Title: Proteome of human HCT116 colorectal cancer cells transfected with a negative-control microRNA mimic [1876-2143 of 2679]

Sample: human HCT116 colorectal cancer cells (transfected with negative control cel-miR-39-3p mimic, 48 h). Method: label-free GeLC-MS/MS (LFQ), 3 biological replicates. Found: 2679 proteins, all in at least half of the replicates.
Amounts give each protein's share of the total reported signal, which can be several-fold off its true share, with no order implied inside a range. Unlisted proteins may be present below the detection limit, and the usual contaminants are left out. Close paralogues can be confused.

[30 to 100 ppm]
Symbol	Accession	Protein name
ANAPC7	Q9UJX3	Anaphase-promoting complex subunit 7
BPTF	Q12830	Nucleosome-remodeling factor subunit BPTF
DCUN1D5/DCUN1D4	Q9BTE7	DCN1-like protein 5
DYNC1LI2	O43237	Cytoplasmic dynein 1 light intermediate chain 2
EXOSC8	Q96B26	Exosome complex component RRP43
GMFB/GMFG	P60983	Glia maturation factor beta
HDAC1	Q13547	Histone deacetylase 1
NDUFA10	O95299	NADH dehydrogenase [ubiquinone] 1 alpha subcomplex subunit 10, mitochondrial
PFDN1	O60925	Prefoldin subunit 1
S100A13	Q99584	Protein S100-A13
SF3B5	Q9BWJ5	Splicing factor 3B subunit 5
TTC1	Q99614	Tetratricopeptide repeat protein 1
YES1	P07947	Tyrosine-protein kinase Yes

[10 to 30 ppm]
Symbol	Accession	Description
AARSD1	Q9BTE6	Alanyl-tRNA editing protein Aarsd1
AATF	Q9NY61	Protein AATF
ABI1	Q8IZP0	Abl interactor 1
ACAA1	P09110	3-ketoacyl-CoA thiolase, peroxisomal
ACTR1B	P42025	Beta-centractin
ADAM10	O14672	Disintegrin and metalloproteinase domain-containing protein 10
ADD1/ADD2	P35611	Alpha-adducin
AGO2/AGO3	Q9UKV8	Protein argonaute-2
AIFM2	Q9BRQ8	Ferroptosis suppressor protein 1
AK3	Q9UIJ7	GTP:AMP phosphotransferase AK3, mitochondrial
AK6	Q9Y3D8	Adenylate kinase isoenzyme 6
AP2M1	Q96CW1	AP-2 complex subunit mu
ARHGAP18	Q8N392	Rho GTPase-activating protein 18
ARID1A	O14497	AT-rich interactive domain-containing protein 1A
ARIH1	Q9Y4X5	E3 ubiquitin-protein ligase ARIH1
ARL1	P40616	ADP-ribosylation factor-like protein 1
ARL8B	Q9NVJ2	ADP-ribosylation factor-like protein 8B
ASMTL	O95671	Probable bifunctional dTTP/UTP pyrophosphatase/methyltransferase protein
ATL3	Q6DD88	Atlastin-3
ATP5MK	Q96IX5	ATP synthase F(0) complex subunit k, mitochondrial
ATP6V0D1	P61421	V-type proton ATPase subunit d 1
ATP6V1E1/ATP6V1E2	P36543	V-type proton ATPase subunit E 1
BAZ1A	Q9NRL2	Bromodomain adjacent to zinc finger domain protein 1A
BCAT2	O15382	Branched-chain-amino-acid aminotransferase, mitochondrial
BICD2	Q8TD16	Protein bicaudal D homolog 2
BIRC6	Q9NR09	Dual E2 ubiquitin-conjugating enzyme/E3 ubiquitin-protein ligase BIRC6
BROX	Q5VW32	BRO1 domain-containing protein BROX
BUD31	P41223	Protein BUD31 homolog
C9orf78	Q9NZ63	Splicing factor C9orf78
CALCOCO2	Q13137	Calcium-binding and coiled-coil domain-containing protein 2
CARHSP1	Q9Y2V2	Calcium-regulated heat-stable protein 1
CASP7	P55210	Caspase-7
CAVIN1	Q6NZI2	Caveolae-associated protein 1
CBX5	P45973	Chromobox protein homolog 5
CCDC12	Q8WUD4	Coiled-coil domain-containing protein 12
CCN1	O00622	CCN family member 1
CD81	P60033	CD81 antigen
CDK4/CDK15/CDK14	P11802	Cyclin-dependent kinase 4
CDK5RAP3	Q96JB5	CDK5 regulatory subunit-associated protein 3
CDK9	P50750	Cyclin-dependent kinase 9
CHAMP1	Q96JM3	Chromosome alignment-maintaining phosphoprotein 1
CHD1	O14646	Chromodomain-helicase-DNA-binding protein 1
CHMP2A	O43633	Charged multivesicular body protein 2a
CHMP5	Q9NZZ3	Charged multivesicular body protein 5
CLPTM1	O96005	Putative lipid scramblase CLPTM1
CNOT9	Q92600	CCR4-NOT transcription complex subunit 9
CNPY3	Q9BT09	Protein canopy homolog 3
COASY	Q13057	Bifunctional coenzyme A synthase
COMMD8	Q9NX08	COMM domain-containing protein 8
COQ9	O75208	Ubiquinone biosynthesis protein COQ9, mitochondrial
CRKL	P46109	Crk-like protein
CRLF3	Q8IUI8	Cytokine receptor-like factor 3
CTBP2	P56545	C-terminal-binding protein 2
DARS2	Q6PI48	Aspartate--tRNA ligase, mitochondrial
DDRGK1	Q96HY6	DDRGK domain-containing protein 1
DDX50	Q9BQ39	ATP-dependent RNA helicase DDX50
DHRS7	Q9Y394	Dehydrogenase/reductase SDR family member 7
DHX37	Q8IY37	Probable ATP-dependent RNA helicase DHX37
DIMT1	Q9UNQ2	Dimethyladenosine transferase
DLG1/DLG2	Q12959	Disks large homolog 1
DNMBP	Q6XZF7	Dynamin-binding protein
DOCK7	Q96N67	Dedicator of cytokinesis protein 7
DPP9	Q86TI2	Dipeptidyl peptidase 9
DYNLL2	Q96FJ2	Dynein light chain 2, cytoplasmic
ECI1	P42126	Enoyl-CoA delta isomerase 1, mitochondrial
EDC3	Q96F86	Enhancer of mRNA-decapping protein 3
EEA1	Q15075	Early endosome antigen 1
EIF4E2	O60573	Eukaryotic translation initiation factor 4E type 2
EMC7	Q9NPA0	Endoplasmic reticulum membrane protein complex subunit 7
ERAL1	O75616	GTPase Era, mitochondrial
ERCC6L	Q2NKX8	DNA excision repair protein ERCC-6-like
ETHE1	O95571	Persulfide dioxygenase ETHE1, mitochondrial
EXOC7	Q9UPT5	Exocyst complex component 7
EXOSC1	Q9Y3B2	Exosome complex component CSL4
EXOSC9	Q06265	Exosome complex component RRP45
FAM98B	Q52LJ0	Protein FAM98B
FECH	P22830	Ferrochelatase, mitochondrial
FKBP8	Q14318	Peptidyl-prolyl cis-trans isomerase FKBP8
FN1	P02751	Fibronectin
GALE	Q14376	UDP-glucose 4-epimerase
GALK1	P51570	Galactokinase
GATAD2B	Q8WXI9	Transcriptional repressor p66-beta
GCSH	P23434	Glycine cleavage system H protein, mitochondrial
GHITM	Q9H3K2	Growth hormone-inducible transmembrane protein
GIPC1	O14908	PDZ domain-containing protein GIPC1
GMPPB	Q9Y5P6	Mannose-1-phosphate guanylyltransferase catalytic subunit beta
GNA13	Q14344	Guanine nucleotide-binding protein subunit alpha-13
GOPC	Q9HD26	Golgi-associated PDZ and coiled-coil motif-containing protein
GPATCH4	Q5T3I0	G patch domain-containing protein 4
GTF2B	Q00403	Transcription initiation factor IIB
GTPBP1	O00178	GTP-binding protein 1
HARS2	P49590	Histidine--tRNA ligase, mitochondrial
HIBCH	Q6NVY1	3-hydroxyisobutyryl-CoA hydrolase, mitochondrial
HIP1R	O75146	Huntingtin-interacting protein 1-related protein
HMGN5	P82970	High mobility group nucleosome-binding domain-containing protein 5
HTATIP2	Q9BUP3	Protein HTATIP2
HYPK	Q9NX55	Huntingtin-interacting protein K
IGF2R	P11717	Cation-independent mannose-6-phosphate receptor
IRF2BP2	Q7Z5L9	Interferon regulatory factor 2-binding protein 2
IRF2BPL	Q9H1B7	Probable E3 ubiquitin-protein ligase IRF2BPL
ISG15	P05161	Ubiquitin-like protein ISG15
IST1	P53990	IST1 homolog
KDM3B	Q7LBC6	Lysine-specific demethylase 3B
KPNA1	P52294	Importin subunit alpha-5
KPNA3	O00505	Importin subunit alpha-4
KRI1	Q8N9T8	Protein KRI1 homolog
LACTB2	Q53H82	Endoribonuclease LACTB2
LAD1	O00515	Ladinin-1
LANCL1	O43813	Glutathione S-transferase LANCL1
LARP4B	Q92615	La-related protein 4B
LEO1	Q8WVC0	RNA polymerase-associated protein LEO1
LIG3	P49916	DNA ligase 3
LIMA1	Q9UHB6	LIM domain and actin-binding protein 1
LPCAT1	Q8NF37	Lysophosphatidylcholine acyltransferase 1
LSM12	Q3MHD2	Protein LSM12
LSM14B	Q9BX40	Protein LSM14 homolog B
LSM8	O95777	U6 snRNA-associated Sm-like protein LSm8
LUZP1	Q86V48	Leucine zipper protein 1
MAK16	Q9BXY0	Protein MAK16 homolog
MAP2K3	P46734	Dual specificity mitogen-activated protein kinase kinase 3
MAPK3/MAPK6	P27361	Mitogen-activated protein kinase 3
MBOAT7	Q96N66	Membrane-bound acylglycerophosphatidylinositol O-acyltransferase MBOAT7
MGME1	Q9BQP7	Mitochondrial genome maintenance exonuclease 1
MRPL14	Q6P1L8	Large ribosomal subunit protein uL14m
MRPL19	P49406	Large ribosomal subunit protein bL19m
MRPL38	Q96DV4	Large ribosomal subunit protein mL38
MRPL46	Q9H2W6	Large ribosomal subunit protein mL46
MRPS30	Q9NP92	Large ribosomal subunit protein mL65
MRPS34	P82930	Small ribosomal subunit protein mS34
MTPAP	Q9NVV4	Poly(A) RNA polymerase, mitochondrial
MTX1	Q13505	Metaxin-1
NDUFA13	Q9P0J0	NADH dehydrogenase [ubiquinone] 1 alpha subcomplex subunit 13
NDUFAB1	O14561	Acyl carrier protein, mitochondrial
NDUFB4	O95168	NADH dehydrogenase [ubiquinone] 1 beta subcomplex subunit 4
NDUFB9	Q9Y6M9	NADH dehydrogenase [ubiquinone] 1 beta subcomplex subunit 9
NDUFV2	P19404	NADH dehydrogenase [ubiquinone] flavoprotein 2, mitochondrial
NELFCD	Q8IXH7	Negative elongation factor C/D
NFS1	Q9Y697	Cysteine desulfurase
NIF3L1	Q9GZT8	NIF3-like protein 1
NMD3	Q96D46	60S ribosomal export protein NMD3
NOL10	Q9BSC4	Nucleolar protein 10
NOP53	Q9NZM5	Ribosome biogenesis protein NOP53
NSA2	O95478	Ribosome biogenesis protein NSA2 homolog
NTMT1	Q9BV86	N-terminal Xaa-Pro-Lys N-methyltransferase 1
NUCB1	Q02818	Nucleobindin-1
NUDT4/NUDT11/NUDT10	Q9NZJ9	Diphosphoinositol polyphosphate phosphohydrolase 2
NUP214	P35658	Nuclear pore complex protein Nup214
NUP88	Q99567	Nuclear pore complex protein Nup88
P3H1	Q32P28	Prolyl 3-hydroxylase 1
PACSIN3	Q9UKS6	Protein kinase C and casein kinase substrate in neurons protein 3
PAF1	Q8N7H5	RNA polymerase II-associated factor 1 homolog
PALD1	Q9ULE6	Paladin
PBDC1	Q9BVG4	Protein PBDC1
PCID2	Q5JVF3	PCI domain-containing protein 2
PCYT1A/PCYT1B	P49585	Choline-phosphate cytidylyltransferase A
PELO	Q9BRX2	Protein pelota homolog
PHF5A	Q7RTV0	PHD finger-like domain-containing protein 5A
PHF6	Q8IWS0	PHD finger protein 6
PITPNA	Q00169	Phosphatidylinositol transfer protein alpha isoform
PLCG1	P19174	1-phosphatidylinositol 4,5-bisphosphate phosphodiesterase gamma-1
PLK1	P53350	Serine/threonine-protein kinase PLK1
PLOD3	O60568	Multifunctional procollagen lysine hydroxylase and glycosyltransferase LH3
POLD2	P49005	DNA polymerase delta subunit 2
POLE3	Q9NRF9	DNA polymerase epsilon subunit 3
POLR2C	P19387	DNA-directed RNA polymerase II subunit RPB3
POLRMT	O00411	DNA-directed RNA polymerase, mitochondrial
PON2	Q15165	Serum paraoxonase/arylesterase 2
PPAN	Q9NQ55	Suppressor of SWI4 1 homolog
PPHLN1	Q8NEY8	Periphilin-1
PPIG	Q13427	Peptidyl-prolyl cis-trans isomerase G
PPP1R10	Q96QC0	Serine/threonine-protein phosphatase 1 regulatory subunit 10
PPP1R2/PPP1R2B	P41236	Protein phosphatase inhibitor 2
PPP4C	P60510	Serine/threonine-protein phosphatase 4 catalytic subunit
PPP4R1	Q8TF05	Serine/threonine-protein phosphatase 4 regulatory subunit 1
PPP4R3A/PPP4R3B	Q6IN85	Serine/threonine-protein phosphatase 4 regulatory subunit 3A
PPT1	P50897	Palmitoyl-protein thioesterase 1
PRPSAP1	Q14558	Phosphoribosyl pyrophosphate synthase-associated protein 1
PSMF1	Q92530	Proteasome inhibitor PI31 subunit
PTCD3	Q96EY7	Small ribosomal subunit protein mS39
PTGFRN	Q9P2B2	Prostaglandin F2 receptor negative regulator
PTPN23	Q9H3S7	Tyrosine-protein phosphatase non-receptor type 23
PWP1	Q13610	Periodic tryptophan protein 1 homolog
PYM1	Q9BRP8	Partner of Y14 and mago
RAB1A	P62820	Ras-related protein Rab-1A
RAB34	Q9BZG1	Ras-related protein Rab-34
RAB35	Q15286	Ras-related protein Rab-35
RAB3GAP2	Q9H2M9	Rab3 GTPase-activating protein non-catalytic subunit
RABGGTB	P53611	Geranylgeranyl transferase type-2 subunit beta
RAD23A	P54725	UV excision repair protein RAD23 homolog A
RAD50	Q92878	DNA repair protein RAD50
RB1	P06400	Retinoblastoma-associated protein
RBM12B	Q8IXT5	RNA-binding protein 12B
RBM26	Q5T8P6	RNA-binding protein 26
RELA	Q04206	Transcription factor p65
RGS10	O43665	Regulator of G-protein signaling 10
RIC8A/RIC8B	Q9NPQ8	Chaperone Ric-8A
RIF1	Q5UIP0	Telomere-associated protein RIF1
RPA3	P35244	Replication protein A 14 kDa subunit
RPS6KA1/RPS6KA2	Q15418	Ribosomal protein S6 kinase alpha-1
RRAS2	P62070	Ras-related protein R-Ras2
RSU1	Q15404	Ras suppressor protein 1
RTF2	Q9BY42	Replication termination factor 2
S100A4	P26447	Protein S100-A4
SAAL1	Q96ER3	Protein SAAL1
SAR1B	Q9Y6B6	Small COPII coat GTPase SAR1B
SCAF8	Q9UPN6	SR-related and CTD-associated factor 8
SCAMP1	O15126	Secretory carrier-associated membrane protein 1
SCARB1	Q8WTV0	Scavenger receptor class B member 1
SCD	O00767	Stearoyl-CoA desaturase
SDAD1	Q9NVU7	Protein SDA1 homolog
SEC16A	O15027	Protein transport protein Sec16A
SEC24A	O95486	Protein transport protein Sec24A
SEC63	Q9UGP8	Translocation protein SEC63 homolog
SEPTIN10	Q9P0V9	Septin-10
SGPL1	O95470	Sphingosine-1-phosphate lyase 1
SLC25A10	Q9UBX3	Mitochondrial dicarboxylate carrier
SLC25A22/SLC25A18	Q9H936	Mitochondrial glutamate carrier 1
SLC25A24	Q6NUK1	Mitochondrial adenyl nucleotide antiporter SLC25A24
SLK	Q9H2G2	STE20-like serine/threonine-protein kinase
SNRPF	P62306	Small nuclear ribonucleoprotein F
SQOR	Q9Y6N5	Sulfide:quinone oxidoreductase, mitochondrial
STAG2	Q8N3U4	Cohesin subunit SA-2
STK4	Q13043	Serine/threonine-protein kinase 4
STUB1	Q9UNE7	E3 ubiquitin-protein ligase CHIP
STXBP1	P61764	Syntaxin-binding protein 1
SULT1A1/SULT1A2	P50225	Sulfotransferase 1A1
SURF6	O75683	Surfeit locus protein 6
TACC3	Q9Y6A5	Transforming acidic coiled-coil-containing protein 3
TFB2M	Q9H5Q4	Dimethyladenosine transferase 2, mitochondrial
THOC2	Q8NI27	THO complex subunit 2
TIPRL	O75663	TIP41-like protein
TM9SF4	Q92544	Transmembrane 9 superfamily member 4
TMA16	Q96EY4	Translation machinery-associated protein 16
TMCO1	Q9UM00	Calcium load-activated calcium channel
TMEM165	Q9HC07	Putative divalent cation/proton antiporter TMEM165
TMEM214	Q6NUQ4	Transmembrane protein 214
TOP2B	Q02880	DNA topoisomerase 2-beta
TP53BP1	Q12888	TP53-binding protein 1
TRMT1L	Q7Z2T5	tRNA (guanine(27)-N(2))-dimethyltransferase
TRUB1	Q8WWH5	Pseudouridylate synthase TRUB1
TSPYL1	Q9H0U9	Testis-specific Y-encoded-like protein 1
UBFD1	O14562	Ubiquitin domain-containing protein UBFD1
UBR5	O95071	E3 ubiquitin-protein ligase UBR5
UFL1	O94874	E3 UFM1-protein ligase 1
VAMP3/VAMP2	Q15836	Vesicle-associated membrane protein 3
VCAN	P13611	Versican core protein
WASL	O00401	Actin nucleation-promoting factor WASL
WNK1	Q9H4A3	Serine/threonine-protein kinase WNK1
XRCC1	P18887	DNA repair protein XRCC1
YTHDC1	Q96MU7	YTH domain-containing protein 1
ZC3H11A	O75152	Zinc finger CCCH domain-containing protein 11A
ZC3H18	Q86VM9	Zinc finger CCCH domain-containing protein 18
ZMPSTE24	O75844	CAAX prenyl protease 1 homolog
ZNF622	Q969S3	Cytoplasmic 60S subunit biogenesis factor ZNF622
ZNF638	Q14966	Zinc finger protein 638